UBR4 Ubiquitin protein ligase E3 component n-recognin 4 in Bos taurus

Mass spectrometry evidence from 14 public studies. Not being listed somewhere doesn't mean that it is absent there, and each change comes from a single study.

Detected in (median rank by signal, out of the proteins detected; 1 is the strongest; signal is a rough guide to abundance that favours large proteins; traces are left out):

- arcuate nucleus [no. 290 of 4300 (1 study)]
- kidney [no. 600 of 5200 (1 study)]
- MDBK cells [no. 580 of 3100 (1 study)]
- oocytes [no. 310 of 840 (1 study)]
- 8-12 cell embryo [no. 430 of 1600 (1 study)]
- MDBK cells (Bos taurus with Caprine alphaherpesvirus 1) [no. 630 of 3100 (1 study)]
- 4-6 cell embryo [no. 600 of 1600 (1 study)]
- blastocyst [no. 840 of 2200 (2 studies, 820 to 860)]
- anterior pituitary [no. 1200 of 3800 (1 study)]
- granulosa cells [no. 1400 of 4100 (1 study)]
- embryo [no. 1100 of 1700 (1 study)]
- rumen epithelium [no. 1500 of 3000 (1 study)]
- myoblasts [no. 2600 of 4800 (1 study)]
- testis [no. 2500 of 4400 (1 study)]

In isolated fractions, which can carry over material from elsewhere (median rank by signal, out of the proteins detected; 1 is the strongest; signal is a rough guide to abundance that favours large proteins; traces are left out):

- uterine fluid, extracellular vesicles [no. 330 of 1200 (1 study)]
- lens cortex, insoluble fraction [no. 370 of 1200 (1 study)]

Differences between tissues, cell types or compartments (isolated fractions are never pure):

- insoluble fraction of lens cortex fiber cells from bovine lenses; outer cortex region 2 vs inner cortex: 29x higher (n=4)